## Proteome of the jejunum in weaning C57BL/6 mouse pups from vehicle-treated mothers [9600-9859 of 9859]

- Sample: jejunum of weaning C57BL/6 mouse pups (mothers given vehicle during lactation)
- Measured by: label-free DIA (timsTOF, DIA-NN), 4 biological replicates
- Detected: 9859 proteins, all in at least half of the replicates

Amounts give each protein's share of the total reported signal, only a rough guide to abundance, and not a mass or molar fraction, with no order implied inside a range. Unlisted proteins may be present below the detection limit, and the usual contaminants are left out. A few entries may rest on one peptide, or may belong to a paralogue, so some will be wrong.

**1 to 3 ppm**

| symbol | protein |
| --- | --- |
| Adprm | Manganese-dependent ADP-ribose/CDP-alcohol diphosphatase |
| Agtpbp1 | Cytosolic carboxypeptidase 1 |
| Akap5 | A-kinase anchor protein 5 |
| Alkal2 | ALK and LTK ligand 2 |
| Angptl1 | Angiopoietin-related protein 1 |
| Ankrd16 | Ankyrin repeat domain-containing protein 16 |
| Arl10 | ADP-ribosylation factor-like protein 10 |
| Arl4d | ADP-ribosylation factor-like protein 4D |
| Atad5 | ATPase family AAA domain-containing protein 5 |
| Bbs4 | BBSome complex member BBS4 |
| Bclaf3 | BCLAF1 and THRAP3 family member 3 |
| Brpf3 | Bromodomain and PHD finger-containing protein 3 |
| Btk | Tyrosine-protein kinase BTK |
| Cacnb1 | Voltage-dependent L-type calcium channel subunit beta-1 |
| Cbx2 | Chromobox protein homolog 2 |
| Cbx6 | Chromobox protein homolog 6 |
| Ccdc9b | Coiled-coil domain-containing protein 9B |
| Ccnd1 | G1/S-specific cyclin-D1 |
| Ccndbp1 | Cyclin-D1-binding protein 1 |
| Cd200l1 | CD200 molecule like 1 |
| Cdc20 | Cell division cycle protein 20 homolog |
| Cenpi | Centromere protein I |
| Cep97 | Centrosomal protein of 97 kDa |
| Ces2b | Carboxylic ester hydrolase |
| Clcn7 | H(+)/Cl(-) exchange transporter 7 |
| Cndp1 | Beta-Ala-His dipeptidase |
| Cntnap5a | Contactin-associated protein like 5-1 |
| Cramp1 | Protein cramped-like |
| Crb1 | Protein crumbs homolog 1 |
| Crisp1 | Cysteine-rich secretory protein 1 |
| Cyp1a2 | Cytochrome P450 1A2 |
| Dnajc28 | DnaJ homolog subfamily C member 28 |
| Dtl | Denticleless protein homolog |
| Echdc3 | Enoyl-CoA hydratase domain-containing protein 3, mitochondrial |
| Elane | Neutrophil elastase |
| Ell2 | RNA polymerase II elongation factor ELL2 |
| Enox2 | Ecto-NOX disulfide-thiol exchanger 2 |
| Etv3 | ETS translocation variant 3 |
| Folr2 | Folate receptor beta |
| Foxl1 | Forkhead box protein L1 |
| Gas2l1 | GAS2-like protein 1 |
| Gemin7 | Gem-associated protein 7 |
| Gjb1 | Gap junction beta-1 protein |
| Glipr1 | Glioma pathogenesis-related protein 1 |
| Glt28d2 | UDP-N-acetylglucosamine transferase subunit ALG13 |
| Gnmt | Glycine N-methyltransferase |
| Gzmk | Granzyme K |
| Hapln1 | Hyaluronan and proteoglycan link protein 1 |
| Hdac7 | Histone deacetylase 7 |
| Hddc3 | Guanosine-3',5'-bis(diphosphate) 3'-pyrophosphohydrolase MESH1 |
| Hnf1b | Hepatocyte nuclear factor 1-beta |
| Ifi207 | Interferon activated gene 207 |
| Ighv1-77 | Immunoglobulin heavy variable 1-77 |
| Igkv13-85 | Immunoglobulin kappa chain variable 13-85 |
| Igkv4-80 | Immunoglobulin kappa variable 4-80 |
| Igkv5-39 | Immunoglobulin kappa variable 5-39 |
| Inpp5e | Phosphatidylinositol polyphosphate 5-phosphatase type IV |
| Irf4 | Interferon regulatory factor 4 |
| Irs1 | Insulin receptor substrate 1 |
| Itgb1bp1 | Integrin beta-1-binding protein 1 |
| Kdelr1 | ER lumen protein-retaining receptor 1 |
| Klf16 | Krueppel-like factor 16 |
| Klhl11 | Kelch-like protein 11 |
| Lamc3 | Laminin subunit gamma-3 |
| Lats2 | Serine/threonine-protein kinase LATS2 |
| Lhfpl6 | LHFPL tetraspan subfamily member 6 protein |
| Map3k13 | Mitogen-activated protein kinase kinase kinase 13 |
| Masp2 | Mannan-binding lectin serine protease 2 |
| Mfsd14b | Hippocampus abundant transcript-like protein 1 |
| Micu3 | Calcium uptake protein 3, mitochondrial |
| Mmp10 | Stromelysin-2 |
| Mplkip | M-phase-specific PLK1-interacting protein |
| Mpzl3 | Myelin protein zero-like protein 3 |
| Mtatp6 | ATP synthase F(0) complex subunit a |
| Mtss2 | Protein MTSS 2 |
| Muc19 | Mucin-19 |
| Myh4 | Myosin-4 |
| N4bp3 | NEDD4-binding protein 3 |
| Nap1l5 | Nucleosome assembly protein 1-like 5 |
| Nmu | Neuromedin-U |
| Nphp3 | Nephrocystin-3 |
| Nxt2 | NTF2-related export protein 2 |
| Oaf | Out at first protein homolog |
| P2rx2 | P2X purinoceptor 2 |
| Pcdhgb4 | Protocadherin gamma B4 |
| Pcp4l1 | Purkinje cell protein 4-like protein 1 |
| Pdx1 | Pancreas/duodenum homeobox protein 1 |
| Plac9 | Placenta-specific protein 9 |
| Plekhg1 | Pleckstrin homology domain containing, family G (with RhoGef domain) member 1 |
| Pot1b | Protection of telomeres protein 1 |
| Rassf1 | Ras association domain-containing protein 1 |
| Rem1 | GTP-binding protein REM 1 |
| Rgs6 | Regulator of G-protein signaling 6 |
| Rnf146 | E3 ubiquitin-protein ligase RNF146 |
| Rnf169 | E3 ubiquitin-protein ligase RNF169 |
| Rrm2b | Ribonucleoside-diphosphate reductase subunit M2 B |
| S100a14 | Protein S100-A14 |
| S100a8 | Protein S100-A8 |
| Saa2 | Serum amyloid A-2 protein |
| Slc17a5 | Sialin |
| Slc30a2 | Proton-coupled zinc antiporter SLC30A2 |
| Slc43a1 | Large neutral amino acids transporter small subunit 3 |
| Slc49a4 | Solute carrier family 49 member 4 |
| Slc6a9 | Sodium- and chloride-dependent glycine transporter 1 |
| Smim14 | Small integral membrane protein 14 |
| Snph | Syntaphilin |
| Snrnp25 | U11/U12 small nuclear ribonucleoprotein 25 kDa protein |
| Sptbn2 | Spectrin beta chain |
| St6gal1 | Beta-galactoside alpha-2,6-sialyltransferase 1 |
| Svbp | Small vasohibin-binding protein |
| Sync | Syncoilin |
| Tbx2 | T-box transcription factor TBX2 |
| Tfdp2 | Transcription factor Dp-2 |
| Thsd1 | Thrombospondin type-1 domain-containing protein 1 |
| Tmc6 | Transmembrane channel-like protein 6 |
| Tnfaip2 | Tumor necrosis factor alpha-induced protein 2 |
| Traf3ip3 | TRAF3-interacting JNK-activating modulator |
| Trak2 | Trafficking protein, kinesin binding 2 |
| Utp14b | U3 small nucleolar RNA-associated protein 14 homolog B |
| Vangl2 | Vang-like protein 2 |
| Wnt2b | Protein Wnt-2b |
| Yipf1 | Protein YIPF1 |
| Zeb1 | Zinc finger E-box-binding homeobox 1 |
| Zfp84 | Zinc finger protein 84 |
| Znf280d | Zinc finger protein 280D |
| Zrsr2-ps1 | U2 small nuclear ribonucleoprotein auxiliary factor 35 kDa subunit-related protein 2-like |
| Zzz3 | ZZ-type zinc finger-containing protein 3 |

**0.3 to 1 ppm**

| gene | name |
| --- | --- |
| Acsm5 | Acyl-coenzyme A synthetase ACSM5, mitochondrial |
| Adhfe1 | Hydroxyacid-oxoacid transhydrogenase, mitochondrial |
| Arl11 | ADP-ribosylation factor-like protein 11 |
| Bank1 | B-cell scaffold protein with ankyrin repeats |
| Calca | Calcitonin |
| Cbx7 | Chromobox protein homolog 7 |
| Cdca7l | Cell division cycle-associated 7-like protein |
| Cenpf | Centromere protein F |
| Cep120 | Centrosomal protein of 120 kDa |
| Cfhr2 | Complement factor H-related 2 |
| Cln3 | Battenin |
| Cnmd | Leukocyte cell-derived chemotaxin 1 |
| Coprs | Coordinator of PRMT5 and differentiation stimulator |
| Ctsw | Cathepsin W |
| Cyp26b1 | Cytochrome P450 26B1 |
| Dagla | Diacylglycerol lipase-alpha |
| Dync2li1 | Cytoplasmic dynein 2 light intermediate chain 1 |
| Eeig2 | EEIG family member 2 |
| Emilin3 | EMILIN-3 |
| Ets1 | Protein C-ets-1 |
| Fbxo2 | F-box only protein 2 |
| Fli1 | Friend leukemia integration 1 transcription factor |
| Foxn3 | Forkhead box protein N3 |
| Foxo3 | Forkhead box protein O3 |
| Fras1 | Extracellular matrix organizing protein FRAS1 |
| G6pc1 | Glucose-6-phosphatase catalytic subunit 1 |
| Gapdhs | Glyceraldehyde-3-phosphate dehydrogenase, testis-specific |
| Garem1 | GRB2-associated and regulator of MAPK protein |
| Gbp10 | Guanylate-binding protein 10 |
| Ggt7 | Glutathione hydrolase 7 |
| Gimap6 | GTPase IMAP family member 6 |
| Gltpd2 | Glycolipid transfer protein domain-containing protein 2 |
| Gm14744 | Predicted gene 14744 |
| Gria3 | Glutamate receptor 3 |
| H2-T24 | Histocompatibility 2, T region locus 24 |
| Hacd1 | Very-long-chain (3R)-3-hydroxyacyl-CoA dehydratase 1 |
| Hao2 | 2-Hydroxyacid oxidase 2 |
| Hrob | Homologous recombination OB-fold protein |
| Igf1 | Insulin-like growth factor 1 |
| Ighv8-13 | Immunoglobulin heavy variable 8-13 |
| Ino80d | INO80 complex subunit D |
| Inpp5k | Inositol polyphosphate 5-phosphatase K |
| Kcnh2 | Voltage-gated inwardly rectifying potassium channel KCNH2 |
| Kcnmb1 | Calcium-activated potassium channel subunit beta-1 |
| Kdelr2 | ER lumen protein-retaining receptor 2 |
| Klhl5 | Kelch-like 5 |
| Lbh | Protein LBH |
| Lck | Proto-oncogene tyrosine-protein kinase LCK |
| Litaf | Lipopolysaccharide-induced tumor necrosis factor-alpha factor homolog |
| Lrrc45 | Leucine-rich repeat-containing protein 45 |
| Lrrc66 | Leucine-rich repeat-containing protein 66 |
| Ly96 | Lymphocyte antigen 96 |
| Maged2 | Melanoma-associated antigen D1 |
| Mast3 | Microtubule-associated serine/threonine-protein kinase 3 |
| Mcub | Calcium uniporter regulatory subunit MCUb, mitochondrial |
| Mfsd6l | Major facilitator superfamily domain-containing protein 6-like |
| Mfsd9 | Major facilitator superfamily domain-containing protein 9 |
| Mgl2 | Macrophage galactose N-acetyl-galactosamine specific lectin 2 |
| Mnd1 | Meiotic nuclear division protein 1 homolog |
| Mob3c | MOB kinase activator 3C |
| Mt3 | Metallothionein-3 |
| Mup2 | Major urinary protein 2 |
| Neil3 | Endonuclease 8-like 3 |
| Nhlrc1 | E3 ubiquitin-protein ligase NHLRC1 |
| Nr3c2 | Mineralocorticoid receptor |
| Nudt15 | Nucleotide triphosphate diphosphatase NUDT15 |
| Nudt22 | Uridine diphosphate glucose pyrophosphatase NUDT22 |
| Oxld1 | Oxidoreductase-like domain-containing protein 1 |
| Patz1 | POZ (BTB) and AT hook-containing zinc finger 1 |
| Pik3cg | Phosphatidylinositol 4,5-bisphosphate 3-kinase catalytic subunit gamma isoform |
| Pnrc1 | Proline-rich nuclear receptor coactivator 1 |
| Psca | Prostate stem cell antigen |
| Ptp4a3 | Protein tyrosine phosphatase type IVA 3 |
| Ptpn14 | Tyrosine-protein phosphatase non-receptor type 14 |
| Pvalb | Parvalbumin alpha |
| Pxmp2 | Peroxisomal membrane protein 2 |
| Q8BGN9 | Required for drug-induced death protein 1 |
| Rapgefl1 | Rap guanine nucleotide exchange factor-like 1 |
| Rftn2 | Raftlin-2 |
| Rpain | RPA-interacting protein |
| Runx1 | Runt-related transcription factor 1 |
| Samd1 | Sterile alpha motif domain-containing protein 1 |
| Slc30a4 | Probable proton-coupled zinc antiporter SLC30A4 |
| Slc35d2 | Nucleotide sugar transporter SLC35D2 |
| Slc36a4 | Neutral amino acid uniporter 4 |
| Slc41a2 | Solute carrier family 41 member 2 |
| Slc47a1 | Multidrug and toxin extrusion protein 1 |
| Slc9a9 | Sodium/hydrogen exchanger 9 |
| Slx4ip | Protein SLX4IP |
| Smpd1 | Sphingomyelin phosphodiesterase |
| Sncb | Beta-synuclein |
| Sox9 | Transcription factor SOX-9 |
| Spop | Speckle-type POZ protein |
| Ss18l1 | Calcium-responsive transactivator |
| Ss18l2 | SS18-like protein 2 |
| Stfa1 | Stefin-1 |
| Tcaf1 | TRPM8 channel-associated factor 1 |
| Tenm3 | Teneurin-3 |
| Tfap4 | Activator protein 4 |
| Tfpi | Tissue factor pathway inhibitor |
| Tmem67 | Meckelin |
| Tmem82 | Transmembrane protein 82 |
| Tmem86b | Lysoplasmalogenase TMEM86B |
| Tnfsf13 | Tumor necrosis factor ligand superfamily member 13 |
| Tnnc2 | Troponin C, skeletal muscle |
| Tob2 | Protein Tob2 |
| Traf3ip1 | TRAF3-interacting protein 1 |
| Trim38 | E3 ubiquitin-protein ligase TRIM38 |
| Trim8 | E3 ubiquitin-protein ligase TRIM8 |
| Trpc6 | Short transient receptor potential channel 6 |
| Wdr53 | WD repeat-containing protein 53 |
| Wsb2 | WD repeat and SOCS box-containing protein 2 |
| Yju2b | Probable splicing factor YJU2B |
| Zfp109 | Zinc finger protein 109 |
| Zfp180 | Zinc finger protein 180 |
| Zfp696 | Zinc finger protein 696 |
| Zfp791 | Zinc finger protein 791 |
| Zkscan8 | Zinc finger protein with KRAB and SCAN domains 8 |
| Znf445 | Zinc finger protein 445 |
| Znf513 | Zinc finger protein 513 |
| Znf827 | Zinc finger protein 827 |

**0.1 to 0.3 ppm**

| gene | name |
| --- | --- |
| Fgd3 | FYVE, RhoGEF and PH domain-containing protein 3 |
| Gm10033 | Predicted gene 10033 |
| Ighv1-74 |  |
| Lrrc17 | Leucine-rich repeat-containing protein 17 |
| Nudt17 | m7GpppN-mRNA hydrolase NUDT17 |
| Psd | PH and SEC7 domain-containing protein 1 |
| Ptpro | Receptor-type tyrosine-protein phosphatase O |
| Q9DAY5 | UPF0669 protein C6orf120 homolog |
| Slc50a1 | Sugar transporter SWEET1 |
| Thbs2 | Thrombospondin-2 |
| Tmem98 | Transmembrane protein 98 |
| Vcf1 | VCP nuclear cofactor family member 1 |